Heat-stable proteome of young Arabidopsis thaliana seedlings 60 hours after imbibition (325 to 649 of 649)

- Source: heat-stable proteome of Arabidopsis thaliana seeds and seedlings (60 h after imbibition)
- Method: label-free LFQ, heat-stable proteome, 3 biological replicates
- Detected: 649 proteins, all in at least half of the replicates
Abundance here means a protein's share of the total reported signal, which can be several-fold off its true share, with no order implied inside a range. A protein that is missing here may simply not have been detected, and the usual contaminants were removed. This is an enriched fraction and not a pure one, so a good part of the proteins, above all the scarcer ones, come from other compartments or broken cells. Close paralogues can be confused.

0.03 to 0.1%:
id	name	usual_location
AT1G07930	GTP binding Elongation factor Tu family protein	
At1g14950	Polyketide cyclase/dehydrase and lipid transport superfamily protein	
AT1G42480	unknown protein	
At1g53240/At3g15020	Malate dehydrogenase 1, mitochondrial	mitochondrion
At1g61900	Uncharacterized GPI-anchored protein At1g61900	cell membrane
At3g02730	Thioredoxin F1, chloroplastic	plastid and chloroplast
At3g59980	Nucleic acid-binding, OB-fold-like protein	
At4g02530	Thylakoid lumenal 16.5 kDa protein, chloroplastic	plastid and chloroplast
At4g10300	RmlC-like cupins superfamily protein	
AT4G38810.2	Calcium-binding EF-hand family protein	
AT4G39860	unknown protein	
AT5G01300	PEBP (phosphatidylethanolamine-binding protein) family protein	
AT5G62700.1	tubulin beta chain 3	
BAS1	2-Cys peroxiredoxin BAS1, chloroplastic	plastid and chloroplast
BSD2	Protein BUNDLE SHEATH DEFECTIVE 2, chloroplastic	plastid and chloroplast
CP12-2	Calvin cycle protein CP12-2, chloroplastic	plastid and chloroplast
CSP1	Cold shock protein 1	nucleus and cytoplasm
CYP20-3	Peptidyl-prolyl cis-trans isomerase CYP20-3, chloroplastic	plastid and chloroplast
DSK2A	Ubiquitin domain-containing protein DSK2a	nucleus and cytoplasm
FDC1	Ferredoxin C 1, chloroplastic	plastid and chloroplast
FER4	Ferritin-4, chloroplastic	plastid and chloroplast
FKBP15-1	Peptidyl-prolyl cis-trans isomerase FKBP15-1	endoplasmic reticulum
GATC	Glutamyl-tRNA(Gln) amidotransferase subunit C, chloroplastic/mitochondrial	mitochondrion and plastid
GC5	Golgin candidate 5	Golgi and cytoplasm
GLY3	Persulfide dioxygenase ETHE1 homolog, mitochondrial	mitochondrion
GRXC4	Glutaredoxin-C4	cytoplasm
GSDA	Guanosine deaminase	cytoplasm and nucleus
HSBP	Heat shock factor-binding protein	nucleus and cytoplasm
HSP17.4A	17.4 kDa class I heat shock protein	cytoplasm
HSP70-9	Heat shock 70 kDa protein 9, mitochondrial	mitochondrion and cytoplasm
I-2	Protein phosphatase inhibitor 2	nucleus and cytoplasm
LTPG11	Non-specific lipid transfer protein GPI-anchored 11	cell membrane and secreted
MFDX2	Adrenodoxin-like protein 2, mitochondrial	mitochondrion
MLP43	MLP-like protein 43	
PFD1	Prefoldin subunit 1	cytoplasm and nucleus
PGK3	Phosphoglycerate kinase 3, cytosolic	cytoplasm
PHOS32	Universal stress protein PHOS32	plastid and chloroplast
PSB28	Photosystem II reaction center PSB28 protein, chloroplastic	plastid and chloroplast
PUX4	Plant UBX domain-containing protein 4	
PUX8	Plant UBX domain-containing protein 8	
RANBP1C	Ran-binding protein 1 homolog c	nucleus and nuclear pore complex
REC1	Protein REDUCED CHLOROPLAST COVERAGE 1	nucleus and cytoplasm
RHON1	Rho-N domain-containing protein 1, chloroplastic	plastid and chloroplast
RPL12B/RPL12A/RPL12C	Large ribosomal subunit protein uL11y	
RPL4	Large ribosomal subunit protein uL4c	plastid and chloroplast
RPN13	26S proteasome regulatory subunit RPN13	cytoplasm and nucleus
RPS6A/RPS6B	Small ribosomal subunit protein eS6z	
SAHH1/SAHH2	Adenosylhomocysteinase 1	
SMP1	SEED MATURATION PROTEIN 1	
TOL1	TOM1-like protein 1	membrane
VHA-E1/VHA-E3	V-type proton ATPase subunit E1	vacuole
VLN3	Villin-3	cytoplasm and cytoskeleton
Y14	RNA-binding protein Y14	nucleus and nucleolus

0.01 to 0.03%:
gene	protein_name	usual_location
AAE3	Oxalate--CoA ligase	cytoplasm
ACO3	Aconitate hydratase 3, mitochondrial	mitochondrion and cytoplasm
ADK2	Adenylate kinase 3	cytoplasm
AGAL3	Alpha-galactosidase 3	secreted and cell wall
AGD5	ADP-ribosylation factor GTPase-activating protein AGD5	Golgi and endosome
AGD9	Probable ADP-ribosylation factor GTPase-activating protein AGD9	
AIG2B	Protein AIG2 B	
APA2	Aspartic proteinase A2	vacuole
At1g03350	BSD domain-containing protein	
At1g09310	Protein of unknown function, DUF538	
At1g13690	(thale cress) hypothetical protein	
AT1G14940	Polyketide cyclase/dehydrase and lipid transport superfamily protein	
At1g16210	unknown protein	
At1g17220	Translation initiation factor IF-2, chloroplastic	plastid and chloroplast
At1g20970	FUNCTIONS IN: molecular_function unknown	
At1g29090	Cysteine proteinases superfamily protein	
At1g29350	Kinase-related protein of unknown function (DUF1296)	
AT1G30470	SIT4 phosphatase-associated family protein	
At1g33680	KH domain-containing protein	
At1g47710	Serpin-ZX	secreted and extracellular space
AT1G66070	Translation initiation factor eIF3 subunit	
At1g72230	Cupredoxin superfamily protein	
At1g76810	eukaryotic translation initiation factor 2 (eIF-2) family protein	
At1g77710	Ubiquitin-fold modifier 1	
AT1G80480	plastid transcriptionally active 17	
At2g01190	Octicosapeptide/Phox/Bem1p family protein	
At2g14880	SWIB/MDM2 domain superfamily protein	
At2g15010	Probable thionin-2.3	secreted
At2g20420	Succinate--CoA ligase [ADP-forming] subunit beta, mitochondrial	mitochondrion
AT2G21620	Adenine nucleotide alpha hydrolases-like superfamily protein	
AT2G23110	Late embryogenesis abundant protein, group 6	
AT2G23820	Metal-dependent phosphohydrolase	
At2g27730	Uncharacterized protein At2g27730, mitochondrial	mitochondrion
At2g30930	unknown protein	
At2g33410	RNA-binding (RRM/RBD/RNP motifs) family protein	
At2g38870	Serine protease inhibitor, potato inhibitor I-type family protein	
At3g02740	Eukaryotic aspartyl protease family protein	
AT3G04710	ankyrin repeat family protein	
At3g06610	DNA-binding enhancer protein-related	
At3g07470	Protein of unknown function, DUF538	
At3g07660	Kinase-related protein of unknown function (DUF1296)	
AT3G11780	MD-2-related lipid recognition domain-containing protein / ML domain-containing protein	
At3g15260	Probable protein phosphatase 2C 39	
At3g45190	SIT4 phosphatase-associated family protein	
At3g47070	LOCATED IN: thylakoid, chloroplast thylakoid membrane, chloroplast, chloroplast envelope	
At3g51730	saposin B domain-containing protein	
At3g51890	Clathrin light chain 3	cytoplasmic vesicle membrane and membrane
At3g52300	ATP synthase subunit d, mitochondrial	mitochondrion
At3g53970	Probable proteasome inhibitor	
AT3G54760	dentin sialophosphoprotein-related	
At3g62530	ARM repeat superfamily protein	
At3g63540	Thylakoid lumenal 19 kDa protein, chloroplastic	plastid and chloroplast
At4g13200	Uncharacterized protein At4g13200, chloroplastic	plastid and chloroplast
At4g15790	unknown protein	
At4g27130/At1g54290	Protein translation factor SUI1 homolog 1	
At4g33500	Probable protein phosphatase 2C 62	
At4g33640	Costars family protein At4g33640	
At4g36700	Vicilin-like seed storage protein At4g36700	
AT4G39680	SAP domain-containing protein	
At5g09620	Octicosapeptide/Phox/Bem1p family protein	
At5g13980	Probable alpha-mannosidase At5g13980	
At5g14540	Protein of unknown function (DUF1421)	
At5g16400	Thioredoxin F2, chloroplastic	plastid and chloroplast
AT5G17070.1		
At5g37475	Translation initiation factor eIF3 subunit	
At5g38160	Bifunctional inhibitor/lipid-transfer protein/seed storage 2S albumin superfamily protein	
At5g42850	Thioredoxin-like protein Clot	
AT5G43960.2	Nuclear transport factor 2 (NTF2) family protein with RNA binding (RRM-RBD-RNP motifs) domain	
At5g48490	Bifunctional inhibitor/lipid-transfer protein/seed storage 2S albumin superfamily protein	
At5g52840	Probable NADH dehydrogenase [ubiquinone] 1 alpha subcomplex subunit 5, mitochondrial	mitochondrion
At5g53140	Probable protein phosphatase 2C 76	
AT5G53620	unknown protein	
At5g64430	Octicosapeptide/Phox/Bem1p family protein	
atpA	ATP synthase subunit alpha, chloroplastic	plastid and chloroplast
ATTI1	Defensin-like protein 195	secreted
BAG4	BAG family molecular chaperone regulator 4	
BCA1	Beta carbonic anhydrase 1, chloroplastic	plastid and chloroplast
BCCP1	Biotin carboxyl carrier protein of acetyl-CoA carboxylase 1, chloroplastic	plastid and chloroplast
BFRUCT3	Acid beta-fructofuranosidase 3, vacuolar	membrane and vacuole
CAT2	Catalase-2	cytoplasm and cytosol
CCS	Copper chaperone for superoxide dismutase, chloroplastic/cytosolic	plastid and chloroplast
CEP3	KDEL-tailed cysteine endopeptidase CEP3	endoplasmic reticulum
COX5B-1	Cytochrome c oxidase subunit 5b-1, mitochondrial	mitochondrion
CPN10-1	10 kDa chaperonin 1, chloroplastic	plastid and chloroplast
CSD3	Superoxide dismutase [Cu-Zn] 3	peroxisome
CSP3	Cold shock domain-containing protein 3	nucleus and cytoplasm
CUTA	Protein CutA, chloroplastic	plastid and chloroplast
CYP18-4	Peptidyl-prolyl cis-trans isomerase CYP18-4	cytoplasm
CYP19-1	Peptidyl-prolyl cis-trans isomerase CYP19-1	cytoplasm
CYTB5-E	Cytochrome b5 isoform E	cell membrane and endoplasmic reticulum
DDI1	Protein DNA-DAMAGE INDUCIBLE 1	cytoplasm and cytosol
DEK3	DEK domain-containing chromatin-associated protein 3	nucleus and nucleolus
DUT	Deoxyuridine 5'-triphosphate nucleotidohydrolase	
EIF2B	Eukaryotic translation initiation factor 2 subunit beta	cytoplasm and cytosol
EIF4B1	Eukaryotic translation initiation factor 4B1	nucleus
EIF4G	Eukaryotic translation initiation factor 4G	
EML	Embryogenesis-like protein	nucleus
ENODL13	Early nodulin-like protein 13	cell membrane
ENODL8	Early nodulin-like protein 8	cell membrane
EPSIN1	Clathrin interactor EPSIN 1	Golgi and prevacuolar compartment
EXA1	Protein ESSENTIAL FOR POTEXVIRUS ACCUMULATION 1	cytoplasm and cytosol
FD3	Ferredoxin-3, chloroplastic	plastid and chloroplast
FKBP12	Peptidyl-prolyl cis-trans isomerase FKBP12	cytoplasm
FKBP13	Peptidyl-prolyl cis-trans isomerase FKBP13, chloroplastic	plastid and chloroplast
FLA18/FLA17	Fasciclin-like arabinogalactan protein 18	secreted
FTSZ1	Cell division protein FtsZ homolog 1, chloroplastic	plastid and chloroplast
GLN2	Glutamine synthetase, chloroplastic/mitochondrial	plastid and chloroplast
GLO2	Glycolate oxidase 2	peroxisome
GLX2-2	Hydroxyacylglutathione hydrolase cytoplasmic	cytoplasm
GRF3	14-3-3-like protein GF14 psi	cytoplasm and nucleus
GRIP	Protein GRIP	Golgi
GRXS17	Monothiol glutaredoxin-S17	cytoplasm
GSTF2/GSTF3	Glutathione S-transferase F2	cytoplasm and cytosol
GSTF8	Glutathione S-transferase F8, chloroplastic	plastid and chloroplast
GSTU19	Glutathione S-transferase U19	cytoplasm and cytosol
HAC1	Protein HIGH ARSENIC CONTENT 1, mitochondrial	mitochondrion
HO1	Heme oxygenase 1, chloroplastic	plastid and chloroplast
HSP70-10	Heat shock 70 kDa protein 10, mitochondrial	mitochondrion
IF3-2	Translation initiation factor IF3-2, chloroplastic	plastid and chloroplast
JAL33	Jacalin-related lectin 33	
KIN2	Stress-induced protein KIN2	
LIR1	Light-regulated protein 1, chloroplastic	plastid and chloroplast
LPD1/LPD2	Dihydrolipoyl dehydrogenase 1, mitochondrial	mitochondrion
LSM6B/LSM6A	Sm-like protein LSM36B	cytoplasm and nucleus
LTP6	Non-specific lipid-transfer protein 6	
MBF1A	Multiprotein-bridging factor 1a	nucleus and nucleolus
Mge1	GrpE protein homolog 1, mitochondrial	mitochondrion
MIA40	Mitochondrial intermembrane space import and assembly protein 40 homolog	mitochondrion and peroxisome
MLP28	MLP-like protein 28	
MLS	Malate synthase	glyoxysome
MORF2	Multiple organellar RNA editing factor 2, chloroplastic	plastid and chloroplast
MOS11	Protein MODIFIER OF SNC1 11	nucleus and nucleoplasm
MRSA2	Peptide methionine sulfoxide reductase A2	cytoplasm and cytosol
MSR4	Peptide methionine sulfoxide reductase A4, chloroplastic	plastid and chloroplast
NAP1;1	Nucleosome assembly protein 1;1	nucleus and cytoplasm
NDK1	Nucleoside diphosphate kinase 1	peroxisome and nucleus
NDPK2	Nucleoside diphosphate kinase II, chloroplastic	plastid and chloroplast
NDPK3/NDK4	Nucleoside diphosphate kinase III, chloroplastic/mitochondrial	plastid and chloroplast
NEET	CDGSH iron-sulfur domain-containing protein NEET	plastid and chloroplast
NIFU1	NifU-like protein 1, chloroplastic	plastid and chloroplast
NSP1	Thiohydroximate-O-sulfate sulfur/sulfate-lyase (nitrile-forming) NSP1	
NTF2	Nuclear transport factor 2	cytoplasm and nucleus
OASA1	Cysteine synthase 1	cytoplasm
PDCB1	PLASMODESMATA CALLOSE-BINDING PROTEIN 1	cell membrane and cell junction
PDX11	Pyridoxal 5'-phosphate synthase subunit PDX1.1	cytoplasm
PED1	3-ketoacyl-CoA thiolase 2, peroxisomal	peroxisome and glyoxysome
PFD4	Prefoldin subunit 4	cytoplasm and nucleus
PFD5	Prefoldin subunit 5	cytoplasm and nucleus
PFD6	Prefoldin subunit 6	cytoplasm and nucleus
PLAT2	PLAT domain-containing protein 2	endoplasmic reticulum
PPA6	Soluble inorganic pyrophosphatase 6, chloroplastic	plastid and chloroplast
psaC	Photosystem I iron-sulfur center	plastid and chloroplast
PSB27-1	Photosystem II repair protein PSB27-H1, chloroplastic	plastid and chloroplast
PSL4	Glucosidase 2 subunit beta	endoplasmic reticulum
PSRP5	Large ribosomal subunit protein cL37	plastid and chloroplast
PTAC12	Protein PLASTID TRANSCRIPTIONALLY ACTIVE 12, chloroplastic	plastid and chloroplast
RAD23A	Probable ubiquitin receptor RAD23a	nucleus and cytoplasm
RAN3/RAN2/RAN1	GTP-binding nuclear protein Ran-3	nucleus
RBG3	Glycine-rich RNA-binding protein 3, mitochondrial	mitochondrion
RBG4	Glycine-rich RNA-binding protein 4, mitochondrial	mitochondrion and secreted
RD21C	Probable cysteine protease RD21C	
RNP1	Heterogeneous nuclear ribonucleoprotein 1	nucleus and cytoplasm
RPI3	Probable ribose-5-phosphate isomerase 3, chloroplastic	plastid and chloroplast
RPL11	Large ribosomal subunit protein uL11c	plastid and chloroplast
RPL19A	Large ribosomal subunit protein eL19x	
RPL23A	Large ribosomal subunit protein uL14x/uL14z/uL14y	
RPL27	Large ribosomal subunit protein bL27c	plastid and chloroplast
RPL28A	Large ribosomal subunit protein eL28z	cytoplasm and nucleus
RPL29	Large ribosomal subunit protein uL29c	plastid and chloroplast
RPL35A/RPL35C	Large ribosomal subunit protein uL29z	
RPL6C/RPL6B	Large ribosomal subunit protein eL6x	
RPL7B	Large ribosomal subunit protein uL30y	
RPL8A/RPL8C	Large ribosomal subunit protein uL2z	cytoplasm
RPL9B/RPL9D	Large ribosomal subunit protein uL6z/uL6y	
RPP0B/RPP0C/RPP0A	Large ribosomal subunit protein uL10y	
RPS14B	Small ribosomal subunit protein uS11y	cytoplasm
RPS17	Small ribosomal subunit protein uS17c	plastid and chloroplast
RPS18A	Small ribosomal subunit protein uS13z/uS13y/uS13x	cytoplasm
RPS19C/RPS19B	Small ribosomal subunit protein eS19x	
RPS20A/RPS20B	Small ribosomal subunit protein uS10z/uS10x	
RPS25E/RPS25B/RPS25D/…	Small ribosomal subunit protein eS25w	
RPS26A/RPS26B	Small ribosomal subunit protein eS26y	
RPS4B/RPS4A/RPS4D	Small ribosomal subunit protein eS4y	cytoplasm
RPS8A	Small ribosomal subunit protein eS8z	
RPSaA	Small ribosomal subunit protein uS2z	cytoplasm
SBT1.4	Subtilisin-like protease SBT1.4	secreted
SBT1.7	Subtilisin-like protease SBT1.7	secreted and cell wall
SCPL20	Serine carboxypeptidase-like 20	secreted
SDHAF2	Succinate dehydrogenase assembly factor 2, mitochondrial	mitochondrion
STR16	Thiosulfate sulfurtransferase 16, chloroplastic	plastid and chloroplast
STR18	Thiosulfate sulfurtransferase 18	cytoplasm
TCTP1	Translationally-controlled tumor protein 1	cytoplasm and cytosol
TIL	Temperature-induced lipocalin-1	cell membrane and cytoplasm
TIM10	Mitochondrial import inner membrane translocase subunit TIM10	mitochondrion
TL20.3	Thylakoid lumenal protein TL20.3, chloroplastic	plastid and chloroplast
TOL2	TOM1-like protein 2	cytoplasm and membrane
TSB1	Tryptophan synthase beta chain 1, chloroplastic	plastid and chloroplast
UP3	Stress-response A/B barrel domain-containing protein UP3	peroxisome
VHA-B1/VHA-B3/VHA-B2	V-type proton ATPase subunit B1	vacuole
VIPP1	Membrane-associated protein VIPP1, chloroplastic	plastid and chloroplast
VLN4	Villin-4	cytoplasm and cytoskeleton
WDL4	Protein WVD2-like 4	cytoplasm and cytoskeleton
WDL5	Protein WVD2-like 5	cytoplasm and cytoskeleton
WEB1	Protein WEAK CHLOROPLAST MOVEMENT UNDER BLUE LIGHT 1	cytoplasm

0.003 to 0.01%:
id	name	usual_location
ADF3	Actin-depolymerizing factor 3	cytoplasm and cytoskeleton
AGD8	Probable ADP-ribosylation factor GTPase-activating protein AGD8	
AIG2LB	AIG2-like protein B	cell membrane
AT1G11930	Predicted pyridoxal phosphate-dependent enzyme, YBL036C type	
At1g20760	Calcium-binding EF hand family protein	
AT1G21630	Calcium-binding EF hand family protein	
At1g31730	AP-4 complex subunit epsilon	Golgi and membrane
At1g52670	Single hybrid motif superfamily protein	
At1g57720	Probable elongation factor 1-gamma 2	
At1g78830	EP1-like glycoprotein 2	secreted and cell wall
At2g02160	Zinc finger CCCH domain-containing protein 17	
At2g03420	unknown protein	
At2g30620	Histone H1.2	nucleus and chromosome
AT2G30695	FUNCTIONS IN: molecular_function unknown	
At3g13930	Dihydrolipoyllysine-residue acetyltransferase component 2 of pyruvate dehydrogenase complex, mitochondrial	mitochondrion
AT3G23570.1	alpha/beta-Hydrolases superfamily protein	
AT3G23600	alpha/beta-Hydrolases superfamily protein	
At4g08280	Thioredoxin superfamily protein	
At4g12770/AUXI1	Auxilin-related protein 2	cytoplasm
AT4G28300	Protein of unknown function (DUF1421)	
AT4G32590	2Fe-2S ferredoxin-like superfamily protein	
AT4G32930	unknown protein	
AT4G38350.1	Patched family protein	
At5g08100	Isoaspartyl peptidase/L-asparaginase 1	
AT5G09390	CD2-binding protein-related	
At5g42220	Ubiquitin-like superfamily protein	
ATP1	Probable pterin-4-alpha-carbinolamine dehydratase, chloroplastic	plastid and chloroplast
CBBY	CBBY-like protein	plastid and chloroplast
CBSX2	CBS domain-containing protein CBSX2, chloroplastic	plastid and chloroplast
CDC48A/CDC48E/CDC48D	Cell division control protein 48 homolog A	nucleus and cytoplasm
CDSP32	Thioredoxin-like protein CDSP32, chloroplastic	plastid and chloroplast
CML43	Probable calcium-binding protein CML43	
CYP38	Peptidyl-prolyl cis-trans isomerase CYP38, chloroplastic	plastid and chloroplast
DAPF	Diaminopimelate epimerase, chloroplastic	plastid and chloroplast
ECT2	YTH domain-containing protein ECT2	cytoplasm and nucleus
FLA6	Fasciclin-like arabinogalactan protein 6	cell membrane
FLK	Flowering locus K homology domain	nucleus and cytoplasm
GLN1-1/GLN1-4	Glutamine synthetase cytosolic isozyme 1-1	cytoplasm
HINT1	Adenylylsulfatase HINT1	peroxisome and plastid
HOL1	Thiocyanate methyltransferase 1	
KLCR1	Protein KINESIN LIGHT CHAIN-RELATED 1	cytoplasm and cytoskeleton
LA1	La protein 1	nucleus and nucleoplasm
LSM8	Sm-like protein LSM8	nucleus
NAP1;2	Nucleosome assembly protein 1;2	nucleus and cytoplasm
NUP50B	Nuclear pore complex protein NUP50B	nucleus and nucleoplasm
OMT1	Flavone 3'-O-methyltransferase 1	cytoplasm and nucleus
PMEI7	Pectinesterase inhibitor 7	secreted and extracellular space
PSAN	Photosystem I reaction center subunit N, chloroplastic	plastid and chloroplast
RACK1A	Small ribosomal subunit protein RACK1z	cytoplasm and nucleus
RAR1	Cysteine and histidine-rich domain-containing protein RAR1	
RD19A	Cysteine protease RD19A	lytic vacuole and nucleus
RPL10A/RPL10C/RPL10B	Large ribosomal subunit protein uL16z	cytoplasm and nucleus
RPL22B/RPL22C	Large ribosomal subunit protein eL22z	
RPL26A	Large ribosomal subunit protein uL24z	
RPL31C/RPL31B/RPL31A	Large ribosomal subunit protein eL31x	
RPN2A	26S proteasome non-ATPase regulatory subunit 1 homolog A	
SDH5	Succinate dehydrogenase subunit 5, mitochondrial	mitochondrion
SG1	protein SLOW GREEN 1, chloroplastic	plastid and chloroplast
SHM1/SHM2	Serine hydroxymethyltransferase 1, mitochondrial	mitochondrion and cytoplasm
SP1L3	Protein SPIRAL1-like 3	
SWO1	Protein SWOLLEN 1	nucleus
TIM13	Mitochondrial import inner membrane translocase subunit TIM13	mitochondrion
TOL3	TOM1-like protein 3	membrane
TPP2	Tripeptidyl-peptidase 2	
TUBB4	Tubulin beta-4 chain	cytoplasm and cytoskeleton
TUBB5/TUBB1	Tubulin beta-5 chain	cytoplasm and cytoskeleton
TUBB7/TUBB6	Tubulin beta-7 chain	cytoplasm and cytoskeleton

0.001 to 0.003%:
gene_name	description
At5g25070	unknown protein